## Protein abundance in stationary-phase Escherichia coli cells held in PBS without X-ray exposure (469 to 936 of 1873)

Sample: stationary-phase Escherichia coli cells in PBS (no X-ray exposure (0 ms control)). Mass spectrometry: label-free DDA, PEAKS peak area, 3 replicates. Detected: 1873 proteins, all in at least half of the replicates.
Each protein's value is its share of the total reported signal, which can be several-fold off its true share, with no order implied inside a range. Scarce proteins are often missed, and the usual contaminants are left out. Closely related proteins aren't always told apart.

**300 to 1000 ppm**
GTPase Der (der) [B1LNG6]; Glutathione S-transferase GstA (gstA) [P0A9D3]; 7alpha-hydroxysteroid dehydrogenase (hdhA) [P0AET8]; L-lactate dehydrogenase (lldD) [B1IZI5]; Ribokinase (rbsK) [P0A9J7].

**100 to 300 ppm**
Biotin carboxyl carrier protein of acetyl-CoA carboxylase (accB) [P0ABD8]; Multidrug efflux pump subunit AcrB (acrB) [P31224]; Probable acrylyl-CoA reductase AcuI (acuI) [P26646]; Aldehyde reductase Ahr (ahr) [P27250]; D-allose-binding periplasmic protein (alsB) [P39265]; Phytase AppA (appA) [P07102]; Adenine phosphoribosyltransferase (apt) [B5Z3X9]; L-arabinose isomerase (araA) [B1IRB6]; Argininosuccinate synthase (argG) [Q0TCT8]; Shikimate kinase 1 (aroK) [P0A6D9]; Putative ABC transporter arginine-binding protein 2 (artI) [P30859]; Aspartate--ammonia ligase (asnA) [B1X9X2]; Succinylornithine transaminase (astC) [C4ZZA4]; ATP synthase subunit a (atpB) [C4ZZ16]; ATP synthase epsilon chain (atpC) [A8A6J4]; Outer membrane protein assembly factor BamE (bamE) [P0A937]; 6-phospho-beta-glucosidase BglA (bglA) [Q46829]; Periplasmic beta-glucosidase (bglX) [P33363]; Vitamin B12 transporter BtuB (btuB) [P06129]; Carbonic anhydrase 2 (can) [P61517]; Carbamoyl phosphate synthase small chain (carA) [P0A6F2]; Cyclopropane-fatty-acyl-phospholipid synthase (cfa) [P0A9H7]; Quinone reductase (chrR) [P0AGE6].
ATP-dependent Clp protease ATP-binding subunit ClpA (clpA) [P0ABI0]; Magnesium and cobalt efflux protein CorC (corC) [P0AE80]; Cell division coordinator CpoB (cpoB) [P45955]; Serine acetyltransferase (cysE) [P0A9D6]; Phosphoadenosine 5'-phosphosulfate reductase (cysH) [B1XDH5]; 3'(2'),5'-bisphosphate nucleotidase CysQ (cysQ) [P22255]; Alanine racemase, catabolic (dadX) [P29012]; Cell division protein DamX (damX) [P11557]; 4-hydroxy-tetrahydrodipicolinate reductase (dapB) [B1XBF6]; Dual-action ribosomal maturation protein DarP (darP) [P0A8X0]; Dipeptidyl carboxypeptidase (dcp) [P24171]; D-alanine--D-alanine ligase A (ddlA) [Q8FKE3]; ATP-dependent RNA helicase DeaD (deaD) [Q8XA87]; Peptide deformylase (def) [P0A6K5]; Periplasmic pH-dependent serine endoprotease DegQ (degQ) [P39099]; PEP-dependent dihydroxyacetone kinase, dihydroxyacetone-binding subunit DhaK (dhaK) [P76015]; PEP-dependent dihydroxyacetone kinase, phosphoryl donor subunit DhaM (dhaM) [P37349]; RNA polymerase-binding transcription factor DksA (dksA) [P0ABS2]; Dimethyl sulfoxide reductase DmsA (dmsA) [P18775]; Beta sliding clamp (dnaN) [P0A989]; Outer membrane lipoprotein DolP (dolP) [P64596]; Thiol:disulfide interchange protein DsbA (dsbA) [P0AEG5]; 1-deoxy-D-xylulose-5-phosphate synthase (dxs) [B1XF08].
Mannosyl-3-phosphoglycerate phosphatase (ECDH10B_2097) [B1X6A8]; Ecotin (eco) [A8A271]; Probable GTP-binding protein EngB (engB) [Q0TAJ6]; Probable L,D-transpeptidase ErfK/SrfK (erfK) [P39176]; Long-chain fatty acid transport protein (fadL) [P10384]; Protein FdhE (fdhE) [C5A059]; Fe(3+) dicitrate transport protein FecA (fecA) [P13036]; Signal recognition particle protein (ffh) [P0AGD7]; Methionyl-tRNA formyltransferase (fmt) [P23882]; Bifunctional protein FolD (folD) [P24186]; GTP cyclohydrolase 1 (folE) [P0A6T5]; NAD(P)H-flavin reductase (fre) [P0AEN3]; Multiphosphoryl transfer protein (fruB) [P69811]; Cell division protein FtsA (ftsA) [P0ABH1]; Signal recognition particle receptor FtsY (ftsY) [P10121]; Lactaldehyde reductase (fucO) [P0A9S2]; Fumarate hydratase class I, anaerobic (fumB) [P14407]; UDP-glucose 4-epimerase (galE) [P09147]; UTP--glucose-1-phosphate uridylyltransferase (galF) [P0AAB6]; Galactokinase (galK) [B7M6C0]; Aldose 1-epimerase (galM) [P0A9C3]; Quinoprotein glucose dehydrogenase (gcd) [P15877]; Guanine/hypoxanthine permease GhxP (ghxP) [P0AF52].
Glutarate 2-hydroxylase (glaH) [B1XBW5]; Glycerol dehydrogenase (gldA) [P0A9S6]; Glycogen synthase (glgA) [Q0TC30]; 1,4-alpha-glucan branching enzyme GlgB (glgB) [A8A5P2]; Glucose-1-phosphate adenylyltransferase (glgC) [B7MDR5]; Glycogen phosphorylase (glgP) [P0AC86]; Bifunctional protein GlmU (glmU) [A7ZTU1]; Nitrogen regulatory protein P-II 1 (glnB) [P0A9Z1]; Glutamine-binding periplasmic protein (glnH) [P0AEQ4]; Lactoylglutathione lyase (gloA) [P0AC81]; Hydroxyacylglutathione hydrolase (gloB) [B5Z0I6]; Anaerobic glycerol-3-phosphate dehydrogenase subunit B (glpB) [C4ZU83]; Fructose-1,6-bisphosphatase 1 class 2 (glpX) [P0A9C9]; Glutamate synthase [NADPH] small chain (gltD) [P09832]; Glutamate/aspartate import solute-binding protein (gltI) [P37902]; Protein GnsB (gnsB) [P77695]; 2,3-bisphosphoglycerate-independent phosphoglycerate mutase (gpmI) [P37689]; Glycerol-3-phosphate dehydrogenase [NAD(P)+] (gpsA) [C4ZXK0]; Transcription elongation factor GreA (greA) [P0A6W5]; Glutaredoxin 3 (grxC) [P0AC63]; Glutamate--cysteine ligase (gshA) [B7UHB1]; Glutathione synthetase (gshB) [P04425]; Delta-aminolevulinic acid dehydratase (hemB) [P0ACB2].
Porphobilinogen deaminase (hemC) [C4ZZ69]; Uroporphyrinogen decarboxylase (hemE) [A8A797]; Protein HemY (hemY) [P0ACB7]; GTPase HflX (hflX) [P25519]; Ribosome hibernation promoting factor (hpf) [P0AFX2]; Hypoxanthine phosphoribosyltransferase (hpt) [P0A9M3]; ATP-dependent RNA helicase HrpA (hrpA) [P43329]; ATP-dependent protease subunit HslV (hslV) [B1IVE7]; Chaperone protein HtpG (htpG) [P0A6Z4]; Ketol-acid reductoisomerase (NADP(+)) (ilvC) [C4ZZ44]; Translation initiation factor IF-1 (infA) [Q0TJG6]; Iron-sulfur cluster assembly scaffold protein IscU (iscU) [P0ACD4]; Inhibitor of vertebrate lysozyme (ivy) [P0AD59]; 3-deoxy-manno-octulosonate cytidylyltransferase (kdsB) [A7ZK07]; Beta-galactosidase (lacZ) [Q8VNN2]; DNA ligase (ligA) [P15042]; Lipoyl synthase (lipA) [Q0TK45]; Metalloprotease LoiP (loiP) [P25894]; Outer-membrane lipoprotein LolB (lolB) [B7LGX0]; Lipoprotein-releasing system transmembrane protein LolE (lolE) [P75958]; Penicillin-binding protein activator LpoA (lpoA) [P45464]; Penicillin-binding protein activator LpoB (lpoB) [P0AB39]; Lipopolysaccharide export system ATP-binding protein LptB (lptB) [P0A9V3].
LPS-assembly lipoprotein LptE (lptE) [B7MFR4]; Acyl-[acyl-carrier-protein]--UDP-N-acetylglucosamine O-acyltransferase (lpxA) [Q0TLF2]; Low specificity L-threonine aldolase (ltaE) [P75823]; Maltose/maltodextrin import ATP-binding protein MalK (malK) [P68188]; Maltose operon periplasmic protein (malM) [P03841]; 4-alpha-glucanotransferase (malQ) [P15977]; Mannose-6-phosphate isomerase (manA) [P00946]; Macrodomain Ori protein (maoP) [P0ADN4]; Methionine aminopeptidase (map) [P0AE19]; Malate dehydrogenase (mdh) [B5YSW2]; Glucans biosynthesis glucosyltransferase H (mdoH) [P62518]; Alpha-galactosidase (melA) [P06720]; Methionine synthase (metH) [P13009]; Transcription-repair-coupling factor (mfd) [P30958]; Methylglyoxal synthase (mgsA) [A7ZK67]; tRNA-2-methylthio-N(6)-dimethylallyladenosine synthase (miaB) [B7L9K8]; Cell division topological specificity factor (minE) [B1LHZ3]; Intermembrane phospholipid transport system lipoprotein MlaA (mlaA) [P76506]; Intermembrane phospholipid transport system binding protein MlaC (mlaC) [P0ADV7]; Intermembrane phospholipid transport system binding protein MlaD (mlaD) [P64605]; HTH-type transcriptional regulator MlrA (mlrA) [P33358]; Membrane-bound lytic murein transglycosylase B (mltB) [P41052]; tRNA-specific 2-thiouridylase MnmA (mnmA) [A7ZZ88].
Molybdenum cofactor biosynthesis protein B (moaB) [P0AF00]; Molybdopterin molybdenumtransferase (moeA) [P12281]; UDP-N-acetylmuramate--L-alanyl-gamma-D-glutamyl-meso-2,6-diaminoheptandioate ligase (mpl) [P37773]; Transcriptional repressor MprA (mprA) [P0ACS0]; Iron-sulfur cluster carrier protein (mrp) [P0AF09]; ATP-dependent lipid A-core flippase (msbA) [Q0TJD9]; Large-conductance mechanosensitive channel (mscL) [A8A595]; Small-conductance mechanosensitive channel (mscS) [P0C0S2]; Peptide methionine sulfoxide reductase MsrA (msrA) [B7M9I1]; Free methionine-R-sulfoxide reductase (msrC) [P76270]; Mannitol-1-phosphate 5-dehydrogenase (mtlD) [B1X8L4]; 5'-methylthioadenosine/S-adenosylhomocysteine nucleosidase (mtnN) [B1IQI1]; G/U mismatch-specific DNA glycosylase (mug) [Q1R6R1]; UDP-N-acetylmuramoyl-L-alanyl-D-glutamate--2,6-diaminopimelate ligase (murE) [P22188]; DNA mismatch repair protein MutS (mutS) [P23909]; N-acetylglucosamine-6-phosphate deacetylase (nagA) [P0AF19]; Glucosamine-6-phosphate deaminase (nagB) [P0A759]; Ribonucleotide monophosphatase NagD (nagD) [P0AF25]; PTS system N-acetylglucosamine-specific EIICBA component (nagE) [P09323]; N-acetylneuraminate lyase (nanA) [A8A535]; Nitrate/nitrite response regulator protein NarL (narL) [P0AF28]; Type II NADH:quinone oxidoreductase (ndh) [P00393]; Oxygen-insensitive NADPH nitroreductase (nfsA) [P17117].
Murein hydrolase activator NlpD (nlpD) [P0ADA3]; NADH-quinone oxidoreductase subunit B (nuoB) [P0AFC9]; NADH-quinone oxidoreductase subunit E (nuoE) [P0AFD1]; NADH-quinone oxidoreductase subunit I (nuoI) [P0AFD8]; Transcription antitermination protein NusB (nusB) [B7UJN9]; GTPase Obg (obg) [B6I1Q6]; Trehalose-6-phosphate phosphatase (otsB) [P31678]; Hydrogen peroxide-inducible genes activator (oxyR) [P0ACQ5]; Aminodeoxychorismate synthase component 2 (pabA) [P00903]; Gamma-aminobutyraldehyde dehydrogenase (patD) [B1XDF5]; Erythronate-4-phosphate dehydrogenase (pdxB) [P05459]; Pyridoxine 4-dehydrogenase (pdxI) [P25906]; Pyridoxine 5'-phosphate synthase (pdxJ) [P0A794]; Pyruvate formate-lyase 1-activating enzyme (pflA) [P0A9N6]; Bifunctional chorismate mutase/prephenate dehydratase (pheA) [P0A9J8]; Transcriptional regulatory protein PhoP (phoP) [P23836]; NAD(P) transhydrogenase subunit alpha (pntA) [P07001]; NAD(P) transhydrogenase subunit beta (pntB) [P0AB67]; Polyphosphate kinase (ppk) [Q8FF70]; Phosphoenolpyruvate synthase (ppsA) [P23538]; Exopolyphosphatase (ppx) [P0AFL8]; Tail-specific protease (prc) [P23865]; NAD-dependent dihydropyrimidine dehydrogenase subunit PreA (preA) [P25889].
Peptide chain release factor 3 (prfC) [B7NH42]; Ribosomal protein uL3 glutamine methyltransferase (prmB) [P39199]; Gamma-glutamyl phosphate reductase (proA) [B1XDY6]; Proline/betaine transporter (proP) [P0C0L8]; RNA chaperone ProQ (proQ) [A7ZMV4]; Glycine betaine/proline betaine transport system ATP-binding protein ProV (proV) [P14175]; Glycine betaine/proline betaine-binding periplasmic protein (proX) [P0AFM2]; Multifunctional Ser/Thr-tRNA deacylase ProXp-y (proXp-y) [P64483]; Phosphatidylserine decarboxylase proenzyme (psd) [Q0T9N1]; Phage shock protein A (pspA) [P0AFM6]; Phosphate import ATP-binding protein PstB (pstB) [P0AAH1]; Phosphoenolpyruvate-dependent phosphotransferase system (ptsP) [P37177]; N5-carboxyaminoimidazole ribonucleotide mutase (purE) [P0AG19]; Bifunctional purine biosynthesis protein PurH (purH) [B1IUP1]; Formyltetrahydrofolate deformylase (purU) [P37051]; Aspartate carbamoyltransferase catalytic subunit (pyrB) [B7NUG1]; Dihydroorotate dehydrogenase (quinone) (pyrD) [A7ZK49]; Uridylate kinase (pyrH) [P0A7F0]; Aspartate carbamoyltransferase regulatory chain (pyrI) [P0A7F4]; Protein QmcA (qmcA) [P0AA55]; NADPH-dependent 7-cyano-7-deazaguanine reductase (queF) [C4ZZU9]; Ribosome-binding factor A (rbfA) [B7NKN6]; Ribose import permease protein RbsC (rbsC) [P0AGI2].
Transcriptional regulatory protein RcsB (rcsB) [P0DMC8]; Sensor histidine kinase RcsC (rcsC) [P0DMC5]; Phosphotransferase RcsD (rcsD) [P39838]; Outer membrane lipoprotein RcsF (rcsF) [P69411]; Glucose-1-phosphate thymidylyltransferase 1 (rfbA) [P37744]; dTDP-glucose 4,6-dehydratase 1 (rfbB) [P37759]; Riboflavin synthase (ribC) [P0AFU8]; 6,7-dimethyl-8-ribityllumazine synthase (ribH) [B7M3Q4]; Pyrimidine-specific ribonucleoside hydrolase RihA (rihA) [C4ZWD8]; Ribosomal RNA large subunit methyltransferase K/L (rlmL) [Q0TJB3]; Right origin-binding protein (rob) [P0ACI1]; Cytoskeleton protein RodZ (rodZ) [B7UGW2]; Ribulose-phosphate 3-epimerase (rpe) [P0AG09]; Regulator of ribonuclease activity A (rraA) [A8A735]; Ribosomal RNA small subunit methyltransferase H (rsmH) [C5W331]; L-serine dehydratase 1 (sdaA) [P16095]; L-serine dehydratase 2 (sdaB) [P30744]; Succinate dehydrogenase hydrophobic membrane anchor subunit (sdhD) [P0AC44]; Protein translocase subunit SecA (secA) [B1XC75]; Protein translocase subunit SecY (secY) [P0AGA3]; Negative modulator of initiation of replication (seqA) [P0AFY9]; S-adenosylmethionine decarboxylase proenzyme (speD) [B1IQM0]; ATP-dependent RNA helicase SrmB (srmB) [P21507].
3-mercaptopyruvate sulfurtransferase (sseA) [P31142]; DNA-binding protein StpA (stpA) [P0ACG1]; Probable ATP-dependent transporter SufC (sufC) [P77499]; Nus factor SuhB (suhB) [P0ADG4]; Protein tas (tas) [P0A9T4]; Sec-independent protein translocase protein TatA (tatA) [P69429]; L-threonine dehydratase catabolic TdcB (tdcB) [P0AGF7]; L-serine dehydratase TdcG (tdcG) [P42630]; Threonine synthase (thrC) [P00934]; Thymidylate synthase (thyA) [B7NVX2]; Metalloprotease TldD (tldD) [P0AGG8]; Periplasmic trehalase (treA) [A7ZKW9]; tRNA (cytidine/uridine-2'-O-)-methyltransferase TrmJ (trmJ) [Q8XA83]; Tryptophan synthase alpha chain (trpA) [A7ZZJ6]; Tryptophan--tRNA ligase (trpS) [P00954]; Aromatic-amino-acid aminotransferase (tyrB) [P04693]; Ubiquinone/menaquinone biosynthesis C-methyltransferase UbiE (ubiE) [C5A009]; Oxidoreductase UcpA (ucpA) [P37440]; USG-1 protein (usg) [P08390]; Protein UshA (ushA) [P07024]; Universal stress protein D (uspD) [P0AAB8]; UvrABC system protein A (uvrA) [P0A698]; UvrABC system protein B (uvrB) [B7M751].
D-mannonate oxidoreductase (uxuB) [P39160]; Beta-1,6-galactofuranosyltransferase WbbI (wbbI) [P37749]; Putative glycosyltransferase WbbK (wbbK) [P37751]; Chain length determinant protein (wzzB) [P76372]; Uncharacterized lipoprotein YajG (yajG) [P0ADA6]; Putative glutamate--cysteine ligase 2 (ybdK) [C4ZV25]; UPF0098 protein YbhB (ybhB) [P12994]; Putative acyl-CoA thioester hydrolase YbhC (ybhC) [P46130]; Probable L,D-transpeptidase YbiS (ybiS) [P0AAX8]; Probable ATP-binding protein YbiT (ybiT) [P0A9U4]; Uncharacterized protein YccU (yccU) [P75874]; UPF0502 protein YceH (yceH) [B7LG01]; Protein YchN (ychN) [P0AB53]; Protein YciF (yciF) [P21362]; Protein YciN (yciN) [P0AB61]; Uncharacterized protein YciO (yciO) [P0AFR5]; Uncharacterized lipoprotein YdcL (ydcL) [P64451]; Uncharacterized sulfatase YdeN (ydeN) [P77318]; Oxidoreductase YdhF (ydhF) [P76187]; Protein YdhQ (ydhQ) [P77552]; Putative monooxygenase YdhR (ydhR) [P0ACX3]; D-2-hydroxyglutarate dehydrogenase (ydiJ) [P77748]; Putative NAD(P)H nitroreductase YdjA (ydjA) [P0ACY2].
Putative glucose-6-phosphate 1-epimerase (yeaD) [P39173]; Uncharacterized lipoprotein YeaY (yeaY) [P0AA91]; Uncharacterized protein YebV (yebV) [P64503]; Uncharacterized lipoprotein YedD (yedD) [P31063]; Nucleoid-associated protein YejK (yejK) [A8A249]; Uncharacterized Nudix hydrolase YfcD (yfcD) [P65556]; Dye-decolorizing peroxidase YfeX (yfeX) [P76536]; Ancillary SecYEG translocon subunit (yfgM) [P76576]; Uncharacterized tRNA/rRNA methyltransferase YfiF (yfiF) [P0AGJ5]; Uncharacterized protein YgaM (ygaM) [P0ADQ9]; UPF0149 protein YgfB (ygfB) [B7LYH3]; Uncharacterized protein YggL (yggL) [P38521]; Probable Fe(2+)-trafficking protein (yggX) [B1LDH2]; Disulfide-bond oxidoreductase YghU (yghU) [Q46845]; Uncharacterized protein YgiM (ygiM) [P0ADU0]; Probable quinol monooxygenase YgiN (ygiN) [P0ADU2]; Protein YhgF (yhgF) [P46837]; Uncharacterized protein YhiI (yhiI) [P37626]; AsmA family protein YhjG (yhjG) [P37645]; Protein YhjJ (yhjJ) [P37648]; Uncharacterized protein YiaF (yiaF) [P0ADK1]; Uncharacterized protein YibT (yibT) [Q0TBK7]; Endoribonuclease YicC (yicC) [P23839].
Sugar phosphatase YidA (yidA) [P0A8Y5]; Protein YihD (yihD) [P0ADP9]; UPF0381 protein YiiS (yiiS) [P32162]; Uncharacterized protein YjbR (yjbR) [P0AF51]; Protein YjdM (yjdM) [P0AFJ1]; Protein YjdN (yjdN) [P16681]; Uncharacterized protein YjeI (yjeI) [P0AF70]; Zinc chaperone YjiA (yjiA) [P24203]; Uncharacterized protein YnfD (ynfD) [P76172]; Probable L,D-transpeptidase YnhG (ynhG) [P76193]; Probable ketoamine kinase YniA (yniA) [P77739]; RutC family protein YoaB (yoaB) [P0AEB8]; NADPH-dependent aldehyde reductase YqhD (yqhD) [Q46856]; Inner membrane protein YqjE (yqjE) [P64585]; Glutathionyl-hydroquinone reductase YqjG (yqjG) [P42620]; Putative carboxymethylenebutenolidase (ysgA) [P56262]; Galactofuranose-binding protein YtfQ (ytfQ) [P39325]; Zinc/cadmium/lead-transporting P-type ATPase (zntA) [P37617].

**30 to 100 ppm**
AMP nucleosidase (amn) [P0AE13]; Cytoplasmic alpha-amylase (amyA) [P26612]; Class B acid phosphatase (aphA) [P0AE22]; Cytochrome bd-II ubiquinol oxidase subunit 1 (appC) [P26459]; Aerobic respiration control sensor protein ArcB (arcB) [P0AEC3]; HTH-type transcriptional regulator ArgP (argP) [A7ZR24]; Arginine--tRNA ligase (argS) [B1XHE4]; Arginine transport ATP-binding protein ArtP (artP) [P0AAF7]; Beta-barrel assembly-enhancing protease (bepA) [P66948]; Outer membrane lipoprotein Blc (blc) [P0A901]; DNA-binding transcriptional regulator BolA (bolA) [P0ABE2]; CinA-like protein (BWG_2022) [C4ZU91]; Cytidylate kinase (cmk) [B7NAQ9]; Coenzyme A biosynthesis bifunctional protein CoaBC (coaBC) [P0ABQ0].
Sensor protein CpxA (cpxA) [P0AE83]; Cold shock protein CspA (cspA) [P0A9Y0]; Glutathione/L-cysteine transport system ATP-binding/permease protein CydC (cydC) [P23886]; HTH-type transcriptional regulator CysB (cysB) [P0A9F4]; dCTP deaminase (dcd) [P63902]; C4-dicarboxylate transporter DcuA (dcuA) [P0ABN6]; D-cysteine desulfhydrase (dcyD) [B7MWA6]; Thiol:disulfide interchange protein DsbC (dsbC) [P0AEG7]; Deoxyuridine 5'-triphosphate nucleotidohydrolase (dut) [C4ZXN2]; Iron-sulfur cluster insertion protein ErpA (erpA) [A1A7K2]; DNA-binding transcriptional activator EvgA (evgA) [P0ACZ4]; 3-ketoacyl-CoA thiolase FadI (fadI) [P76503]; 2Fe-2S ferredoxin (fdx) [P0A9R4]; Probable protein adenylyltransferase Fic (fic) [P20605].
Esterase FrsA (frsA) [C4ZT96]; PTS system fructose-specific EIIB'BC component (fruA) [P20966]; Fumarate hydratase class II (fumC) [P05042]; 2-hydroxy-3-oxopropionate reductase (garR) [P0ABQ2]; Glyoxylate/hydroxypyruvate reductase A (ghrA) [A7ZYY6]; Glucokinase (glk) [A7ZPJ8]; Glutamine transport ATP-binding protein GlnQ (glnQ) [P10346]; Hydroxyacylglutathione hydrolase GloC (gloC) [P75849]; Guanylate kinase (gmk) [P60546]; Xanthine-guanine phosphoribosyltransferase (gpt) [B7UJC6]; Glutathione-binding protein GsiB (gsiB) [P75797]; Glutathione S-transferase GstB (gstB) [P0ACA8]; Histidine biosynthesis bifunctional protein HisB (hisB) [P06987]; Histidinol-phosphate aminotransferase (hisC) [C4ZSB0].
ATP phosphoribosyltransferase (hisG) [B7MWT8]; Imidazole glycerol phosphate synthase subunit HisH (hisH) [P60595]; Type I restriction enzyme EcoKI methylase subunit (hsdM) [P08957]; Hydrogenase-2 small chain (hybO) [P69741]; Acid stress protein IbaG (ibaG) [P0A9W7]; Acetolactate synthase isozyme 1 small subunit (ilvN) [P0ADF9]; 4-hydroxy-3-methylbut-2-enyl diphosphate reductase (ispH) [C4ZPV5]; Signal peptidase I (lepB) [P00803]; LexA repressor (lexA) [P0A7C2]; Lipopolysaccharide export system permease protein LptG (lptG) [P0ADC6]; UDP-3-O-(3-hydroxymyristoyl)glucosamine N-acyltransferase (lpxD) [P21645]; Fructokinase (mak) [P23917]; Met repressor (metJ) [C5A0A5]; Galactose/methyl galactoside import ATP-binding protein MglA (mglA) [P0AAG8].
Intermembrane phospholipid transport system ATP-binding protein MlaF (mlaF) [P63386]; tRNA modification GTPase MnmE (mnmE) [B1IX32]; Penicillin-binding protein 1B (mrcB) [P02919]; Peptide methionine sulfoxide reductase MsrB (msrB) [B6IBJ9]; UDP-N-acetylglucosamine 1-carboxyvinyltransferase (murA) [P0A749]; UDP-N-acetylmuramate--L-alanine ligase (murC) [C4ZRI6]; Nicotinate-nucleotide pyrophosphorylase [carboxylating] (nadC) [P30011]; N-acetylglucosamine repressor (nagC) [P0AF22]; Transcriptional repressor NrdR (nrdR) [C4ZTH0]; NADH-quinone oxidoreductase subunit A (nuoA) [Q1R9C9]; Nucleoside permease NupC (nupC) [P0AFF2]; Oligoribonuclease (orn) [A7ZV33]; DNA topoisomerase 4 subunit A (parC) [P0AFI3]; DNA topoisomerase 4 subunit B (parE) [P20083].
Peptidyl-lysine N-acetyltransferase PatZ (patZ) [P76594]; Peptidase E (pepE) [A8A7B7]; Low-affinity inorganic phosphate transporter PitA (pitA) [P0AFJ9]; Spermidine/putrescine import ATP-binding protein PotA (potA) [P69876]; Pyrimidine/purine nucleotide 5'-monophosphate nucleosidase (ppnN) [P0ADS0]; Glutamate 5-kinase (proB) [B7UJD0]; Phosphate-binding protein PstS (pstS) [P0AG82]; N5-carboxyaminoimidazole ribonucleotide synthase (purK) [P09029]; 5-oxoprolinase subunit C (pxpC) [P75745]; Orotidine 5'-phosphate decarboxylase (pyrF) [P08244]; CTP synthase (pyrG) [A1AEW8]; 7-cyano-7-deazaguanine synthase (queC) [P77756]; dITP/XTP pyrophosphatase (rdgB) [P52061]; Recombination-associated protein RdgC (rdgC) [B7M3N2].
RecBCD enzyme subunit RecC (recC) [P07648]; Riboflavin biosynthesis protein RibD (ribD) [P25539]; Ribosome maturation factor RimM (rimM) [B1LPB5]; Ribosomal large subunit pseudouridine synthase B (rluB) [Q8X4Q8]; Ribonuclease 3 (rnc) [B7MYJ8]; Ribonuclease G (rng) [P0A9J1]; Ribosomal protein uL16 3-hydroxylase (roxA) [P27431]; HTH-type transcriptional regulator RpiR (rpiR) [P0ACS7]; Regulator of ribonuclease activity B (rraB) [P0AF91]; Ribosomal RNA small subunit methyltransferase A (rsmA) [B1LFY7]; Ribosomal RNA small subunit methyltransferase B (rsmB) [B1IQ11]; Ribosomal small subunit pseudouridine synthase A (rsuA) [P0AA45]; DNA gyrase inhibitor (sbmC) [P33012]; Serine transporter SdaC (sdaC) [P0AAD6].
Protein translocase subunit SecF (secF) [P0AG95]; Protein-export membrane protein SecG (secG) [P0AG99]; Selenocysteine-specific elongation factor (selB) [P14081]; Soluble lytic murein transglycosylase (slt) [P0AGC3]; Superoxide dismutase [Cu-Zn] (sodC) [P0AGD1]; Polyamine aminopropyltransferase (speE) [B1LGS2]; Bifunctional (p)ppGpp synthase/hydrolase SpoT (spoT) [P0AG24]; Iron-sulfur cluster assembly protein SufB (sufB) [P77522]; Iron-sulfur cluster assembly protein SufD (sufD) [P77689]; Cysteine desulfurase (sufS) [B1XFY8]; Translocation and assembly module subunit TamB (tamB) [P39321]; tRNA hydroxylation protein P (trhP) [P76403]; Trk system potassium uptake protein TrkA (trkA) [P0AGI8]; tRNA (guanine-N(7)-)-methyltransferase (trmB) [B1IT47].
HTH-type transcriptional regulatory protein TyrR (tyrR) [P07604]; 3-octaprenyl-4-hydroxybenzoate carboxy-lyase (ubiD) [A1AI30]; 3-demethoxyubiquinol 3-hydroxylase (ubiF) [P75728]; Ubiquinone biosynthesis O-methyltransferase (ubiG) [A8A296]; 2-octaprenyl-6-methoxyphenol hydroxylase (ubiH) [P25534]; Lipopolysaccharide core heptose(II) kinase WaaY (waaY) [P27240]; Exodeoxyribonuclease III (xthA) [P09030]; D-xylose-binding periplasmic protein (xylF) [P37387]; Omega-amidase YafV (yafV) [Q47679]; Protein/nucleic acid deglycase 3 (yajL) [Q46948]; UPF0250 protein YbeD (ybeD) [B7NLZ0]; UPF0434 protein YcaR (ycaR) [B1LJU6]; Chaperone protein YcdY (ycdY) [P75915]; Bifunctional polyhydroxybutyrate synthase / ABC transporter periplasmic binding protein (ydcS) [P76108].
Uncharacterized isochorismatase family protein YecD (yecD) [P0ADI8]; Probable transcriptional regulatory protein YeeN (yeeN) [P0A8A2]; Protein YeeZ (yeeZ) [P0AD12]; Glycine betaine-binding protein YehZ (yehZ) [P33362]; Elongation factor P-like protein (yeiP) [B7LAJ5]; Phosphodiesterase YfcE (yfcE) [P67095]; Uncharacterized protein YfeY (yfeY) [P76537]; Uncharacterized protein YfgD (yfgD) [P76569]; Putative acid--amine ligase YgiC (ygiC) [P0ADT5]; Uncharacterized oxidoreductase YgjR (ygjR) [P42599]; Protein/nucleic acid deglycase 2 (yhbO) [P45470]; RNA-binding protein YhbY (yhbY) [P0AGK6]; Protein YhfA (yhfA) [P0ADX1]; Uncharacterized oxidoreductase YhhX (yhhX) [P46853].
HTH-type transcriptional regulator YjdC (yjdC) [P0ACU7]; Uncharacterized protein YjgR (yjgR) [P39342]; Thiosulfate sulfurtransferase YnjE (ynjE) [P78067]; Uncharacterized oxidoreductase YohF (yohF) [P33368]; Uncharacterized protein YpfJ (ypfJ) [P64429]; Cell division protein ZapA (zapA) [P0ADS3].